## NADH dehydrogenase [ubiquinone] iron-sulfur protein 6, mitochondrial (Ndufs6), Mus musculus (entries 1 to 225 of 451)

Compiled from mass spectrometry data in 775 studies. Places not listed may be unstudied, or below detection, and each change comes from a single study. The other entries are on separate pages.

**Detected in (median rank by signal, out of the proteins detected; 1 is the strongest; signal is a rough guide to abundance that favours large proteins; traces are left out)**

- intestinal epithelial cells; no. 74 of 7300 (1 study)
- renal proximal tubule cells; no. 79 of 2000 (1 study)
- pancreatic cancer organoids; no. 170 of 5100 (1 study)
- right ventricle; no. 190 of 4800 (4 studies, 130 to 320)
- left ventricle; no. 250 of 4700 (6 studies, 140 to 700)
- heart; no. 220 of 3400 (38 studies, middle half 160 to 300)
- gastric epithelial cells; no. 280 of 4400 (1 study)
- muscle-tendon junction; no. 250 of 3400 (1 study)
- heart infarct border zone; no. 240 of 2900 (1 study)
- quadriceps muscle; no. 280 of 3100 (3 studies, 210 to 490)
- hepatocytes; no. 320 of 3900 (5 studies, 180 to 1500)
- heart left ventricle; no. 260 of 2500 (8 studies, middle half 190 to 500)
- adipose tissue; no. 430 of 6500 (1 study)
- extensor digitorum longus muscle; no. 310 of 3400 (2 studies, 230 to 380)
- cardiomyocytes; no. 210 of 1600 (4 studies, 150 to 360)
- brown adipose tissue; no. 330 of 3800 (12 studies, middle half 270 to 450)
- frontal cortex; no. 380 of 4200 (3 studies, 160 to 890)
- gastrocnemius muscle; no. 320 of 3100 (6 studies, 210 to 880)
- liver-recruited macrophages; no. 400 of 4600 (1 study)
- Purkinje cells; no. 300 of 2600 (1 study)
- cerebral microvessels; no. 290 of 2300 (1 study)
- tendon; no. 360 of 3600 (1 study)
- soleus muscle; no. 320 of 2700 (9 studies, middle half 200 to 430)
- skeletal muscle; no. 350 of 3000 (18 studies, middle half 280 to 430)
- hypothalamus; no. 400 of 3900 (9 studies, middle half 320 to 580)
- skeletal muscle fibers; no. 250 of 1500 (3 studies, 180 to 580)
- ventral tegmental area; no. 440 of 3200 (1 study)
- intestinal crypts; no. 490 of 4100 (1 study)
- left atrium; no. 560 of 5300 (2 studies, 270 to 860)
- kidney cortex; no. 320 of 1700 (2 studies, 270 to 380)
- spinal cord; no. 440 of 3300 (5 studies, 360 to 2100)
- colon epithelial cells; no. 540 of 4700 (5 studies, 390 to 2300)
- right atrium; no. 600 of 5500 (2 studies, 250 to 940)
- peritoneal macrophages; no. 670 of 6800 (1 study)
- striatum; no. 560 of 4700 (9 studies, middle half 480 to 1100)
- kidney tubules; no. 650 of 6100 (2 studies, 550 to 750)
- glomerulus; no. 620 of 5100 (4 studies, 500 to 2300)
- pancreatic islets; no. 640 of 5500 (7 studies, 440 to 2100)
- cerebellum; no. 590 of 4500 (10 studies, middle half 340 to 760)
- muscle; no. 520 of 3500 (3 studies, 310 to 800)
- kidney; no. 650 of 5100 (27 studies, middle half 400 to 990)
- medial forebrain bundle; no. 350 of 1500 (1 study)
- cerebral cortex; no. 610 of 4500 (15 studies, middle half 510 to 1100)
- cortex; no. 530 of 3400 (4 studies, 300 to 780)
- motor cortex; no. 420 of 2100 (1 study)
- brain endothelial cells; no. 610 of 4300 (5 studies, 360 to 1100)
- primary hepatocytes; no. 660 of 4900 (2 studies, 280 to 1000)
- nucleus accumbens; no. 370 of 1500 (3 studies, 310 to 420)
- sperm; no. 620 of 4200 (3 studies, 510 to 750)
- hippocampus; no. 630 of 4200 (44 studies, middle half 530 to 1200)
- cardiac outflow tract; no. 770 of 6200 (1 study)
- colon epithelium (Mus musculus with Citrobacter rodentium); no. 790 of 6300 (1 study)
- RIL-175 cells; no. 430 of 1900 (1 study)
- hippocampal CA pyramidal cell layer; no. 620 of 3800 (1 study)
- tibialis anterior muscle; no. 460 of 1900 (4 studies, 190 to 760)
- cochlea; no. 380 of 1300 (1 study)
- dentate gyrus granule cell layer; no. 650 of 3700 (1 study)
- astrocytes; no. 870 of 6800 (2 studies, 300 to 1400)
- hippocampal neurons; no. 950 of 8000 (1 study)
- olfactory bulb; no. 780 of 5200 (2 studies, 710 to 850)
- intestine; no. 970 of 7600 (3 studies, 470 to 1300)
- splenic red pulp macrophages; no. 910 of 6400 (1 study)
- small cell lung cancer cells; no. 870 of 5700 (1 study)
- pancreatic beta cells; no. 600 of 2700 (2 studies, 58 to 1100)
- circle of Willis; no. 750 of 4000 (1 study)
- pancreatic cancer cells; no. 1000 of 7100 (1 study)
- submandibular gland; no. 740 of 3900 (1 study)
- caudate putamen; no. 460 of 1500 (1 study)
- colon enterocytes; no. 470 of 1500 (1 study)
- brain; no. 860 of 5000 (42 studies, middle half 530 to 1300)
- diaphragm; no. 950 of 6100 (1 study)
- GT1-7 cells; no. 740 of 3700 (1 study)
- cortico-hippocampal neurons; no. 760 of 3800 (1 study)
- epididymal white adipose tissue; no. 880 of 4800 (5 studies, 360 to 2200)
- pancreatic epithelial cells; no. 970 of 5400 (1 study)
- hematopoietic progenitor cells; no. 1100 of 6600 (1 study)
- dentate gyrus; no. 830 of 3800 (2 studies, 270 to 1400)
- colon absorptive progenitor cells; no. 550 of 1600 (1 study)
- cecum; no. 890 of 4200 (1 study)
- mixed forebrain culture; no. 800 of 3300 (1 study)
- gonadal white adipocytes; no. 1200 of 7600 (1 study)
- liver; no. 960 of 4800 (87 studies, middle half 660 to 1300)
- large intestine; no. 1200 of 7300 (1 study)
- marginal zone B cells; no. 990 of 4900 (1 study)
- colon secretory progenitor cells; no. 480 of 1100 (1 study)
- splenic marginal zone B cells; no. 1000 of 4900 (1 study)
- oocytes; no. 850 of 3600 (3 studies, 730 to 2000)
- colon crypt stem cells; no. 570 of 1600 (1 study)
- stomach; no. 1300 of 7700 (3 studies, 420 to 1300)
- dorsal root ganglion; no. 1300 of 7900 (3 studies, 1000 to 1700)
- pelvis; no. 1100 of 6100 (1 study)
- subcutaneous white adipose tissue; no. 1100 of 6100 (3 studies, 930 to 1600)
- rectus femoris muscle; no. 760 of 2700 (1 study)
- aorta; no. 880 of 3600 (5 studies, 740 to 1200)
- gonadal adipose tissue; no. 1200 of 6400 (1 study)
- kidney abscess (Mus musculus with Staphylococcus aureus); no. 680 of 2100 (1 study)
- flexor digitorum brevis muscle; no. 610 of 1700 (1 study)
- sublingual gland; no. 950 of 3900 (1 study)
- hepatoma cells; no. 1400 of 8600 (1 study)
- prefrontal cortex; no. 1200 of 5600 (4 studies, 560 to 1900)
- femur; no. 1300 of 6200 (1 study)
- forearm bone; no. 1300 of 6400 (1 study)
- ovary; no. 1300 of 6900 (2 studies, 1200 to 1500)
- pancreas; no. 1400 of 7000 (3 studies, 880 to 1700)
- preCFU-E bone marrow progenitors; no. 1100 of 4400 (1 study)
- neural stem cells; no. 1000 of 3600 (2 studies, 820 to 1200)
- jejunum; no. 1400 of 6700 (2 studies, 1200 to 1600)
- neural retina; no. 1400 of 6200 (2 studies, 480 to 2200)
- embryonic cerebral cortex; no. 1400 of 6200 (2 studies, 1100 to 1600)
- round spermatids; no. 1400 of 6100 (2 studies, 1300 to 1400)
- triceps brachii muscle; no. 780 of 2000 (1 study)
- MIN6 cells; no. 1300 of 5600 (2 studies, 750 to 1900)
- small intestine; no. 1400 of 6000 (2 studies, 1200 to 1600)
- primary myoblasts; no. 1300 of 5000 (2 studies, 860 to 1700)
- preMegE bone marrow progenitors; no. 1100 of 4200 (1 study)
- colon; no. 1100 of 3700 (10 studies, middle half 930 to 1300)
- cortical cultures (Mus musculus with Human alphaherpesvirus 1); no. 1100 of 4100 (1 study)
- subcutaneous adipose tissue; no. 1700 of 8700 (1 study)
- oocytes and preimplantation embryos; no. 920 of 2600 (1 study)
- Hoxb8-derived macrophages; no. 1300 of 5100 (2 studies, 1100 to 1500)
- osteoclasts; no. 1100 of 3400 (1 study)
- corpus callosum; no. 1300 of 5100 (2 studies, 900 to 1700)
- thalamus; no. 1300 of 5200 (2 studies, 360 to 2300)
- LSK hematopoietic stem and progenitor cells; no. 720 of 1500 (1 study)
- visceral adipose tissue; no. 1700 of 8700 (1 study)
- liver sinusoidal endothelial cells; no. 1500 of 6500 (1 study)
- kidney glomerulus; no. 1700 of 8800 (1 study)
- MutuDC cells; no. 1500 of 6400 (1 study)
- cultured hippocampal neurons; no. 1200 of 4400 (1 study)
- cortical cultures; no. 1200 of 4200 (1 study)
- CD4+ T cells; no. 1500 of 6600 (8 studies, middle half 1200 to 2000)
- ventral mesencephalon; no. 720 of 1500 (1 study)
- skin; no. 1400 of 5400 (2 studies, 1000 to 1800)
- C2C12 myotubes; no. 1400 of 5400 (2 studies, 790 to 2000)
- colon tuft cells; no. 550 of 830 (1 study)
- retina; no. 1100 of 3000 (14 studies, middle half 580 to 1400)
- mIMCD-3 cells; no. 1400 of 5100 (2 studies, 1200 to 1600)
- thymus; no. 1700 of 7800 (3 studies, 1500 to 2400)
- peritoneal exudate cells; no. 1300 of 4700 (1 study)
- Y1 cells; no. 1100 of 3400 (1 study)
- T cells; no. 1500 of 6100 (3 studies, 800 to 1900)
- microglia; no. 1500 of 6100 (8 studies, middle half 970 to 1900)
- spleen; no. 1700 of 7800 (8 studies, middle half 1700 to 1900)
- B cells; no. 1500 of 6000 (3 studies, 630 to 5000)
- prostate; no. 1100 of 3100 (2 studies, 770 to 1400)
- IMG microglial cells; no. 1800 of 7700 (2 studies, 1500 to 2000)
- iKras PDAC cells; no. 1500 of 5100 (1 study)
- dorsal root ganglion macrophages; no. 880 of 1900 (1 study)
- cardiac endothelial cells; no. 960 of 2100 (1 study)
- E0771 cells; no. 1600 of 6000 (1 study)
- BV-2 cells; no. 1600 of 6100 (4 studies, 700 to 2700)
- calvarial osteoblasts; no. 1500 of 4800 (1 study)
- blood progenitor cells; no. 1900 of 8300 (1 study)
- lung; no. 1600 of 5800 (17 studies, middle half 1100 to 2300)
- spinal cord neural stem cells; no. 1500 of 5400 (1 study)
- pulmonary artery smooth muscle cells; no. 1000 of 2200 (1 study)
- leukemia stem cells; no. 1600 of 6100 (2 studies, 1200 to 2100)
- AML cells; no. 1600 of 5600 (1 study)
- skin fibroblasts; no. 1600 of 5400 (1 study)
- RAW264.7 cells; no. 1500 of 4900 (5 studies, 790 to 3100)
- aortic root; no. 1100 of 2400 (1 study)
- bone marrow pro/pre-B cells; no. 1500 of 4200 (1 study)
- EpH4 cells; no. 970 of 1800 (1 study)
- forebrain; no. 1600 of 4700 (2 studies, 670 to 2400)
- Hoxb8 progenitor cells; no. 1600 of 4800 (1 study)
- pluripotent stem cells; no. 1900 of 7000 (1 study)
- primary neurons; no. 2200 of 9200 (1 study)
- cortical neurons; no. 1700 of 5200 (8 studies, middle half 1500 to 2100)
- bone marrow-derived dendritic cells (Mus musculus with Murine coronavirus); no. 1200 of 2600 (1 study)
- fibroblasts; no. 1900 of 6400 (2 studies, 1700 to 2100)
- AML12 cells; no. 1500 of 4100 (3 studies, 1100 to 3800)
- blastocyst; no. 1500 of 4300 (2 studies, 1400 to 1700)
- Neuro-2a cells; no. 1700 of 5200 (4 studies, 980 to 3100)
- abscess interface (Mus musculus with Staphylococcus aureus); no. 1100 of 2200 (1 study)
- back skin; no. 1400 of 3600 (1 study)
- hippocampal graft (Homo sapiens with Mus musculus); no. 2100 of 7600 (1 study)
- kidney medullary cells; no. 1600 of 4200 (1 study)
- spleen T cells; no. 1400 of 3300 (1 study)
- bone marrow inflammatory monocytes; no. 2000 of 6700 (1 study)
- intestinal organoids; no. 1700 of 4600 (3 studies, 720 to 3200)
- naive CD4+ T cells; no. 1400 of 3100 (1 study)
- cecal submucosal edema; no. 1100 of 2100 (1 study)
- testis; no. 1800 of 5200 (9 studies, middle half 1400 to 2500)
- sciatic nerve; no. 2000 of 6700 (4 studies, 1300 to 2400)
- Ba/F3 cells; no. 1800 of 4900 (3 studies, 1600 to 2000)
- preosteoclasts; no. 1900 of 5600 (1 study)
- macrophages; no. 1900 of 5500 (2 studies, 820 to 2900)
- KP-1 cells; no. 1500 of 3600 (1 study)
- reticulocytes; no. 1100 of 2000 (1 study)
- blood basophils; no. 1500 of 3700 (1 study)
- calvaria; no. 1700 of 4600 (1 study)
- Paneth cells; no. 1700 of 4600 (1 study)
- forepaw; no. 1500 of 3500 (1 study)
- spermatocytes; no. 2200 of 7000 (1 study)
- 1-cell embryo; no. 1300 of 2500 (1 study)
- embryonic fibroblasts; no. 1900 of 5000 (23 studies, middle half 1400 to 2800)
- Paneth cells (Mus musculus with Salmonella enterica); no. 1800 of 4600 (1 study)
- bone marrow; no. 1400 of 2600 (3 studies, 630 to 2000)
- CD8+ T cells; no. 2200 of 6600 (13 studies, middle half 1200 to 2600)
- lens; no. 1500 of 3100 (2 studies, 980 to 2000)
- mini-oocytes; no. 2100 of 6000 (1 study)
- Hoxb8-FL cells; no. 1400 of 2600 (1 study)
- RAW264.7 cells (Mus musculus with Streptococcus suis); no. 1400 of 2800 (1 study)
- spermatogonia; no. 2100 of 5900 (2 studies, 1200 to 3000)
- urine; no. 1200 of 2000 (1 study)
- neocortex; no. 2000 of 5100 (1 study)
- splenic CD4+ T cells; no. 1100 of 1700 (1 study)
- 8-cell embryo; no. 1300 of 2400 (1 study)
- 2-cell embryo; no. 1300 of 2200 (1 study)
- cortical GFP-negative cells; no. 1700 of 3900 (2 studies, 1700 to 1800)
- mesangial cells; no. 1700 of 3500 (1 study)
- muscle stem cells; no. 2100 of 5900 (2 studies, 1300 to 2900)
- KPK cells; no. 1700 of 3700 (1 study)
- lineage-negative bone marrow cells; no. 1800 of 4000 (1 study)
- bone marrow-derived dendritic cells; no. 1500 of 2900 (2 studies, 1000 to 2100)
- granulosa cells; no. 1600 of 3200 (1 study)
- cortical neurons (Mus musculus with West Nile virus); no. 2000 of 4800 (1 study)
- somites; no. 2500 of 7500 (1 study)
- fetal liver HSPCs; no. 1800 of 3800 (1 study)
- NCU10K cells; no. 1800 of 3600 (1 study)
- full-grown oocytes; no. 1700 of 3200 (2 studies, 1000 to 2300)
- CGR8 cells; no. 2300 of 6000 (1 study)
- immortalized bone marrow-derived macrophages; no. 2000 of 4400 (5 studies, 800 to 3100)
- embryonic stem cells; no. 2100 of 4900 (21 studies, middle half 1400 to 2400)
- glomerular endothelial cells; no. 1900 of 4000 (1 study)